# PF3D7_0924200 – Heptatricopeptide repeat-containing protein, putative in Plasmodium falciparum [Q8I2R5]

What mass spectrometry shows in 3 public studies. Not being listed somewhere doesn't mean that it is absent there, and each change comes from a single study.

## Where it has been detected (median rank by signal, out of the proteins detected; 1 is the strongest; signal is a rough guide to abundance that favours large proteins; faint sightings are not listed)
* gametocytes  #1700 of 4300 (1 study)
* asexual blood stage (Plasmodium falciparum with Homo sapiens)  #2600 of 5900 (1 study)
* cultured cells  #2400 of 3600 (1 study)